## Drosophila melanogaster Vha55 (V-type proton ATPase subunit B)

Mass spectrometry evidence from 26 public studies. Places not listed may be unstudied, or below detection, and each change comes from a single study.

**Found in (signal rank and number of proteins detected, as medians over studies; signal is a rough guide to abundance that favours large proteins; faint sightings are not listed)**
midgut: rank 14 of 1400 (3 studies, 11 to 21)
female reproductive tract: rank 46 of 1700 (1 study)
prepupa: rank 96 of 6900 (1 study)
trachea: rank 33 of 700 (1 study)
head: rank 92 of 4600 (4 studies, 56 to 180)
S2R+ cells: rank 110 of 4200 (1 study)
preblastoderm embryo extract: rank 96 of 2500 (1 study)
larva: rank 160 of 5100 (2 studies, 68 to 250)
testis: rank 210 of 5700 (1 study)
whole body: rank 160 of 2500 (4 studies, 46 to 280)
flight muscle: rank 240 of 2200 (1 study)
male accessory gland: rank 200 of 1500 (1 study)
embryo: rank 210 of 1600 (1 study)
S2 cells (Drosophila melanogaster with Cricket paralysis virus): rank 280 of 1400 (1 study)
S2 cells: rank 290 of 1400 (1 study)

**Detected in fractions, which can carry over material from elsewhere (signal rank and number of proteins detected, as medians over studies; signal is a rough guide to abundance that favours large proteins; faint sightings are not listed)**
brain, mitochondria: rank 36 of 2000 (1 study)
L2-4 cells, cytoplasm: rank 170 of 3300 (1 study)
L2-4 cells, membranes: rank 190 of 3900 (1 study)
L2-4 cells, soluble nuclear extract: rank 250 of 3800 (1 study)
S2 cells, lipid droplets: rank 310 of 4100 (1 study)
L2-4 cells, chromatin: rank 300 of 3400 (1 study)
L2-4 cells, final pellet: rank 360 of 3300 (1 study)
Kc167 cells, nucleus: rank 1100 of 3600 (1 study)

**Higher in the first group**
dissected guts of adult male Drosophila melanogaster | P. entomophila infection (6 h) vs uninfected | 2.2x (n=5)
dissected guts of adult male Drosophila melanogaster | P. entomophila infection (16 h) vs uninfected | 2.7x (n=5)
dissected guts of adult female Drosophila melanogaster | P. entomophila infection (16 h) vs uninfected | 3.7x (n=5)

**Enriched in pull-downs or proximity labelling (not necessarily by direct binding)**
NeutrAvidin pull-downs of biotinylated proteins from fat body of Drosophila melanogaster larvae 0 h after wing imaginal disc ablation | cytosolic V5-TurboID vs lacZ without TurboID | 8.1x (n=3)
NeutrAvidin pull-downs of biotinylated proteins from fat body of non-ablated Drosophila melanogaster larvae, sampled at the 0 h time point | cytosolic V5-TurboID vs lacZ without TurboID | 84x (n=3)
NeutrAvidin pull-downs of biotinylated proteins from fat body of non-ablated Drosophila melanogaster larvae, sampled at the 6 h time point | Golgi Mgat2-TurboID vs lacZ without TurboID | 5.1x (n=3)

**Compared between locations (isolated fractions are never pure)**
Drosophila melanogaster | jump muscle vs flight muscle | 1.4x higher (n=2)